**Xenopus tropicalis rab7a RAB7A, member RAS oncogene family**

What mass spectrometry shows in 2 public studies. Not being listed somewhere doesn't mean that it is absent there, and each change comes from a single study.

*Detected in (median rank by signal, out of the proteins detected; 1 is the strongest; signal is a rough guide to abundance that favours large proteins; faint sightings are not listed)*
embryo | no. 320 of 1900 (1 study)
back skin | no. 470 of 2100 (1 study)
toe tip | no. 550 of 2300 (1 study)
toe tip with claw | no. 730 of 2100 (1 study)

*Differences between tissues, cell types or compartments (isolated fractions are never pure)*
clawed inner toe tips vs back skin, in Xenopus tropicalis: 1.8-fold lower (n=3)